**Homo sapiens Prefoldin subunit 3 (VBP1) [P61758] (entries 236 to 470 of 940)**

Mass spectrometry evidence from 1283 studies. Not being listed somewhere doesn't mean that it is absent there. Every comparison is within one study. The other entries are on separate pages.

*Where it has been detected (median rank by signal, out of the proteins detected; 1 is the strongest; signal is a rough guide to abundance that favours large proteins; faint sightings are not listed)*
gastric cancer cell lines: #1300 of 7500 (1 study)
frontal cortex: #860 of 3500 (6 studies, 620 to 2400)
U251 cells: #1100 of 5400 (3 studies, 1000 to 1400)
THP-1 macrophages: #1000 of 4800 (9 studies, middle half 950 to 1400)
MNT-1 cells: #1100 of 5800 (2 studies, 920 to 1300)
amygdala: #600 of 1700 (1 study)
olfactory neuroepithelial cells: #790 of 2900 (1 study)
Huh7 cells: #1200 of 6900 (13 studies, middle half 1000 to 1500)
Huh7 cells (Homo sapiens with MERS coronavirus): #1200 of 6900 (1 study)
teratoma: #860 of 3400 (1 study)
KCNR cells: #1400 of 8700 (1 study)
heart left ventricle: #1100 of 5500 (3 studies, 930 to 1800)
cerebral organoids: #1100 of 5700 (8 studies, middle half 940 to 1200)
SGBS preadipocytes: #750 of 2600 (1 study)
HEK293T cells (Homo sapiens with Human immunodeficiency virus 1): #440 of 890 (1 study)
cancer-associated fibroblasts: #1200 of 6700 (2 studies, 770 to 1700)
OVCAR-8 cells: #1200 of 6000 (3 studies, 810 to 1400)
Calu-3 cells (Homo sapiens with Severe acute respiratory syndrome coronavirus 2): #1300 of 7400 (4 studies, 1100 to 1400)
cartilage chondrocytes: #830 of 3100 (1 study)
A431 cells: #1200 of 6200 (4 studies, 670 to 2200)
HUVEC: #1200 of 6000 (7 studies, 1000 to 1400)
reticulocytes: #510 of 1200 (1 study)
Mast97 cells: #1400 of 8700 (1 study)
LNCaP AI cells: #1200 of 6700 (1 study)
HEK293A cells: #1000 of 4400 (1 study)
dorsolateral prefrontal cortex: #800 of 2800 (1 study)
HGEK-16 gingival keratinocytes: #840 of 3100 (1 study)
leukemic stem/progenitor cells: #1300 of 7800 (1 study)
coronary artery endothelial cells: #950 of 3900 (4 studies, 580 to 1100)
T24 cells: #1000 of 4400 (4 studies, 180 to 1500)
BeWo b30 cells: #970 of 4000 (1 study)
AGS cells: #1100 of 5300 (3 studies, 1100 to 1200)
Huh7 cells (Homo sapiens with SARS coronavirus): #1200 of 6500 (1 study)
right atrium: #1100 of 5200 (2 studies, 1000 to 1200)
AC16 cells: #1200 of 6500 (2 studies, 1100 to 1400)
head and neck squamous cell carcinoma tumor: #1500 of 9200 (1 study)
ES-2 cells: #1100 of 4800 (1 study)
MD55A3 cells: #1400 of 7700 (1 study)
NLF cells: #920 of 3600 (1 study)
SK-OV-3 cells: #900 of 3400 (6 studies, 190 to 1400)
left atrium: #1100 of 5300 (1 study)
RD cells: #1400 of 7700 (2 studies)
trophectoderm-like cells: #1400 of 8600 (1 study)
frontal lobe: #850 of 3000 (1 study)
HEL92.1.7 cells: #1200 of 5800 (1 study)
mesangial cells: #1300 of 6800 (1 study)
left ventricle: #1100 of 5000 (5 studies, 990 to 2600)
KG-1 cells: #1200 of 6000 (1 study)
Huh1 cells: #1200 of 5900 (2 studies, 1100 to 1300)
stem cell-derived islets: #1100 of 4700 (1 study)
OCI-AML5 cells: #1200 of 5900 (1 study)
H460 cells: #1100 of 4800 (2 studies, 1000 to 1200)
BE(2)-C cells: #1200 of 5400 (2 studies, 960 to 1400)
SK-HEP-1 cells: #960 of 3600 (1 study)
MKL-1 cells (Homo sapiens with Merkel cell polyomavirus): #1000 of 3900 (1 study)
pancreatic β-like cell spheroids: #770 of 2400 (1 study)
bone marrow mesenchymal progenitor cells: #940 of 3500 (1 study)
OECM-1 cells: #1300 of 6700 (1 study)
DAOY cells: #1200 of 5900 (2 studies, 1200 to 1300)
K029A cells: #1300 of 6600 (1 study)
glioblastoma cells: #1100 of 5000 (6 studies, 500 to 2400)
A431/CCKBR cells: #960 of 3500 (1 study)
HLE-B3 cells: #1100 of 4600 (1 study)
mitral valve: #880 of 3000 (1 study)
SD-1 cells: #1200 of 5700 (1 study)
A549 cells (Homo sapiens with Influenza B virus): #1200 of 5300 (1 study)
AsPC-1 cells: #1000 of 4000 (3 studies, 910 to 1200)
WaGa cells (Homo sapiens with Merkel cell polyomavirus): #1100 of 4200 (1 study)
blastocyst: #1200 of 5800 (1 study)
BT-474 cells: #1300 of 5800 (4 studies, 1000 to 1700)
bladder cancer cell lines: #1200 of 4900 (1 study)
OCI-AML3 cells: #1100 of 4300 (3 studies, 440 to 1100)
U-87 MG cells: #1200 of 5200 (4 studies, 940 to 1500)
tumor: #1300 of 6200 (1 study)
Expi293F cells: #970 of 3400 (1 study)
LN-18 cells: #790 of 2300 (1 study)
retina: #1100 of 4100 (2 studies, 1000 to 1100)
ACH-3P cells: #850 of 2600 (1 study)
MRC-5 cells: #1200 of 4700 (2 studies, 700 to 1600)
PSN1 cells: #1600 of 8900 (1 study)
low-density neutrophils: #960 of 3200 (1 study)
LN-229 cells: #750 of 2000 (2 studies, 340 to 1200)
HPAF-II cells: #1000 of 3800 (2 studies, 1000 to 1100)
pluripotent stem cells: #1300 of 5600 (1 study)
TEX cells: #1400 of 6800 (1 study)
MIA PaCa-2 cells: #1200 of 5100 (13 studies, middle half 1000 to 1400)
SKOV3-IP1 cells: #1300 of 6300 (1 study)
HFF-1 cells (Homo sapiens with Monkeypox virus): #930 of 3000 (1 study)
OCI-AML2 cells: #1200 of 5200 (2 studies, 980 to 1500)
MV4-11 cells: #1400 of 6300 (6 studies, 920 to 1800)
podocytes: #880 of 2700 (2 studies, 840 to 910)
HEK293T cells (Homo sapiens with Severe acute respiratory syndrome coronavirus 2): #1200 of 5200 (1 study)
valve interstitial cells: #1500 of 7600 (1 study)
GAMG cells: #1400 of 7000 (2 studies, 1200 to 1600)
trophoblast stem cells: #1200 of 5200 (2 studies, 1200 to 1300)
bone marrow reticulocytes: #720 of 1700 (1 study)
LS1034 cells: #1500 of 7900 (1 study)
LX-2 cells: #1500 of 7300 (2 studies, 1400 to 1500)
patient-derived glioblastoma cells: #1100 of 4100 (1 study)
retinal pigment epithelium: #1500 of 7100 (1 study)
cortical organoids: #1200 of 4800 (5 studies, 500 to 1500)
H4 neuroglioma cells: #1000 of 3500 (1 study)
medulloblastoma: #1500 of 7700 (2 studies, 1300 to 1700)
T cells: #1100 of 3900 (6 studies, 350 to 1400)
soleus muscle: #1200 of 4700 (2 studies, 380 to 2000)
THP-1 cells: #1200 of 5000 (16 studies, middle half 920 to 1400)
iPSC-derived endothelial cells: #1400 of 6700 (1 study)
liver spheroids: #1300 of 5900 (1 study)
urothelial tumor cells: #1100 of 3700 (1 study)
T47D cells: #1100 of 4300 (8 studies, middle half 1100 to 1300)
white matter: #880 of 2500 (4 studies, 760 to 1200)
KG-1a cells: #1400 of 6000 (1 study)
N/TERT keratinocytes: #1200 of 4700 (1 study)
articular chondrocytes: #1500 of 7200 (1 study)
RCC4 cells: #1400 of 6300 (1 study)
MDA-MB-468 cells: #1300 of 5600 (5 studies, 830 to 2200)
Hs 766T cells: #870 of 2400 (2 studies, 710 to 1000)
A549-hACE2 cells (Homo sapiens with Severe acute respiratory syndrome coronavirus 2): #1500 of 6700 (1 study)
HCC827 cells: #1200 of 4500 (2 studies, 570 to 1800)
RKO cells: #1300 of 5600 (8 studies, middle half 900 to 1700)
fibroblasts (Homo sapiens with human cytomegalovirus): #1500 of 6600 (1 study)
UM-UC-3 cells: #1200 of 4100 (2 studies, 880 to 1400)
CD8+ CAR-T cells: #1400 of 6400 (1 study)
Caco-2 cells (Homo sapiens with Severe acute respiratory syndrome coronavirus 2): #1300 of 5100 (4 studies, 940 to 1400)
pericytes: #1400 of 6500 (1 study)
bone marrow stromal cells: #960 of 2800 (2 studies, 640 to 1300)
BJ-5ta cells: #1400 of 6400 (1 study)
induced pluripotent stem cells: #1500 of 7000 (20 studies, middle half 1300 to 1800)
breast: #1400 of 5900 (3 studies, 1200 to 2200)
cerebral cortex: #1400 of 5500 (4 studies, 1300 to 3500)
HMC3 cells: #1600 of 8100 (2 studies, 1300 to 1900)
prostate cancer cells: #1700 of 8400 (2 studies, 1000 to 2300)
diffuse intrinsic pontine glioma cells: #930 of 2600 (1 study)
Huh-7 Lunet cells: #950 of 2700 (1 study)
left ventricle myocardium: #940 of 2700 (1 study)
ML-2 cells: #1400 of 5800 (1 study)
SUIT-2 cells: #880 of 2300 (2 studies, 700 to 1100)
pancreatic cancer cell lines: #1100 of 3500 (1 study)
hippocampal graft (Homo sapiens with Mus musculus): #1600 of 7600 (1 study)
adipose-derived stem cells: #1000 of 3100 (1 study)
HFF-1 cells: #1300 of 4700 (4 studies, 1100 to 2300)
PL45 cells: #920 of 2500 (1 study)
RPE1 cells: #1100 of 3800 (4 studies, 1000 to 1700)
HPNE cells: #1300 of 4900 (1 study)
stratum corneum: #1100 of 3500 (1 study)
C-33 A cells: #690 of 1400 (1 study)
OVSAHO cells: #1300 of 5000 (1 study)
NIH:OVCAR-3 cells: #1300 of 4900 (1 study)
cardiac organoids: #1400 of 5200 (2 studies, 1200 to 1500)
PC-3 and PC-3M cells: #960 of 2600 (1 study)
CD4+ T cells: #1400 of 5200 (4 studies, 1300 to 4400)
tumor pericytes: #1400 of 5600 (1 study)
iPSC-derived cortical neurons: #1400 of 5500 (2 studies)
lymphoblastoid cells: #1100 of 3600 (2 studies, 910 to 1400)
dermal fibroblasts: #1400 of 5700 (9 studies, middle half 1300 to 1700)
breast cell lines: #910 of 2300 (1 study)
glioblastoma primary cells: #1100 of 3200 (1 study)
LS180 cells: #2000 of 11000 (1 study)
A-498 cells: #1400 of 5300 (2 studies, 1200 to 1500)
Hep3B2.1-7 cells: #1500 of 6600 (1 study)
HepG2 cells: #1500 of 6000 (20 studies, middle half 1200 to 1900)
tonsil: #1300 of 5000 (1 study)
HepAD38 cells: #1300 of 4400 (1 study)
A549 cells (Homo sapiens with Human adenovirus C serotype 5): #1400 of 5600 (1 study)
Calu-3 cells: #1700 of 7400 (2 studies, 1300 to 2000)
iPSC-derived retinal pigment epithelium: #1700 of 7600 (1 study)
CFPAC-1 cells: #900 of 2200 (2 studies, 730 to 1100)
MCF10A cells: #1300 of 4500 (10 studies, middle half 1200 to 1400)
NT2-D1 cells: #1300 of 4800 (1 study)
143B cells: #1300 of 4500 (1 study)
NCI-H1650 cells: #1100 of 3300 (1 study)
A549-hACE2 cells: #1600 of 6700 (1 study)
ARPE-19 cells: #1600 of 6600 (2 studies, 1400 to 1700)
iPS cells: #1200 of 3800 (4 studies, 990 to 1700)
cancer cell lines: #1600 of 6900 (2 studies, 460 to 2800)
A673 cells: #1500 of 5900 (2 studies)
HPDE cells: #980 of 2500 (1 study)
medulloblastoma tumor: #1800 of 8300 (1 study)
peripheral blood mononuclear cells: #1500 of 6100 (4 studies, 1100 to 2400)
cultured adipocytes: #1500 of 6000 (1 study)
SK-N-BE(2) cells (Homo sapiens with Human alphaherpesvirus 3): #1500 of 5600 (1 study)
iPSC-derived cardiomyocytes: #1300 of 4600 (8 studies, middle half 1200 to 1400)
MEG-01 cells: #1700 of 7300 (2 studies, 990 to 2400)
SUP-T1 cells: #1000 of 2700 (2 studies, 850 to 1200)
semen: #830 of 1800 (1 study)
stem cell-derived cardiomyocyte aggregates: #1200 of 4000 (1 study)
EGI-1 cells: #1500 of 5800 (1 study)
786-O cells: #920 of 2200 (1 study)
embryonic stem cells: #1700 of 7200 (5 studies, 1000 to 2900)
infrarenal aorta: #950 of 2300 (1 study)
bone marrow mesenchymal stromal cells: #1400 of 4800 (2 studies, 1100 to 1700)
skin fibroblasts: #1300 of 4400 (7 studies, 430 to 2300)
OE19 cells: #1100 of 3200 (1 study)
BxPC-3 cells: #960 of 2400 (1 study)
iPSC-derived cardiomyocyte differentiation culture: #1300 of 4400 (1 study)
2-cell embryo: #1600 of 6100 (1 study)
JSQ-3 cells: #1100 of 3300 (1 study)
H1975 cells: #1100 of 3000 (1 study)
H292 cells: #820 of 1700 (1 study)
naive pluripotent stem cells: #1300 of 4300 (1 study)
HFFF-TERT fibroblasts (Homo sapiens with Human betaherpesvirus 5): #1700 of 7000 (2 studies, 950 to 2400)
organotypic epidermis: #1700 of 6700 (1 study)
HL-60 cells: #1500 of 5300 (5 studies, 1100 to 3500)
CD8+ T cells: #1100 of 2800 (2 studies, 530 to 1600)
lentoid bodies: #1900 of 8700 (1 study)
NCI-H23 cells: #1500 of 5400 (2 studies, 1400 to 1700)
Burkitt lymphoma tumor: #1400 of 4900 (1 study)
Ishikawa cells: #1500 of 5400 (2 studies, 990 to 2000)
H226 cells: #1200 of 3100 (1 study)
myoblasts (Homo sapiens with Zika virus): #1200 of 3300 (1 study)
DLD-1 cells: #1300 of 4200 (8 studies, middle half 1100 to 1500)
IGROV1 cells: #1500 of 5200 (1 study)
brainstem organoids: #1100 of 3000 (1 study)
PNT1A cells: #1500 of 5300 (1 study)
intrahepatic cholangiocarcinoma cell lines: #1100 of 2700 (1 study)
NBL-S cells: #1300 of 3900 (1 study)
premotor cortex: #1300 of 3700 (1 study)
AML cells: #1600 of 5800 (4 studies, 450 to 3000)
JeKo-1 cells: #1500 of 5500 (1 study)
tumor interstitial fluid: #990 of 2200 (1 study)
MEL202 R625G-DEG cells: #1900 of 7900 (1 study)
fibroblasts (Homo sapiens with Human betaherpesvirus 5): #1700 of 6900 (1 study)
HK-2 cells: #1400 of 4600 (2 studies, 840 to 2000)
anus: #1100 of 2600 (1 study)
2102Ep cells: #1200 of 3200 (1 study)
motor cortex: #1200 of 3000 (1 study)
SaOS-2 cells: #1600 of 5400 (2 studies, 890 to 2200)
DKFZ-BT40 cells: #1600 of 5600 (1 study)
internal thoracic artery endothelial cells: #1200 of 3000 (1 study)
germinal vesicle oocytes: #1700 of 6000 (1 study)
Capan-2 cells: #1100 of 2400 (3 studies, 870 to 1400)
cultured cancer cells: #2000 of 8300 (1 study)
SiHa cells (Homo sapiens with Human papillomavirus type 16): #1400 of 3900 (1 study)
KGN cells: #1400 of 4100 (3 studies, 1000 to 1600)
Caki-2 cells: #1200 of 3300 (1 study)